**Mus musculus Gjc1, Gap junction gamma-1 protein [P28229]**

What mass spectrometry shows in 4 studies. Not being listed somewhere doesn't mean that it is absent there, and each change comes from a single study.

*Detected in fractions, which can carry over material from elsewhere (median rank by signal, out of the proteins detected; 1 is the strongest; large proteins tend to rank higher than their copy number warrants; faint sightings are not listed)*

B16-F1 cells, extracellular vesicles  rank 180 of 1500 (1 study)
B16-F1R2 cells, extracellular vesicles  rank 230 of 1500 (1 study)
B16-F10 cells, extracellular vesicles  rank 270 of 1500 (1 study)

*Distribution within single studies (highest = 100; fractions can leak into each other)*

fractions of 4T1 cells: small extracellular vesicles 100, blebbisomes 23, motile vesicles 21, large extracellular vesicles 2

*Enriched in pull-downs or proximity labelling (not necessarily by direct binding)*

anti-HA pull-downs from homozygous VPS35 D620N knock-in mouse embryonic fibroblasts | LysoTag lysosome IP vs mock IP | 9.8x (n=6)

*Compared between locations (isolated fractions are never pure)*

extracellular vesicles from mouse 4T1 breast cancer cells | MoVes vs small EVs | 4.1x lower (n=3)

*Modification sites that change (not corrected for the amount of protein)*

S326 phosphorylation (P28229): mouse embryonic stem cells (E14TG2a) differentiated towards epiblast-like cells | 24 h of epiblast-like cell induction vs untreated | 4.1x lower (n=4)
S326 phosphorylation (P28229): mouse embryonic stem cells (E14TG2a) differentiated towards epiblast-like cells | 72 h of epiblast-like cell induction vs untreated | quantified only in 0 min (n=4)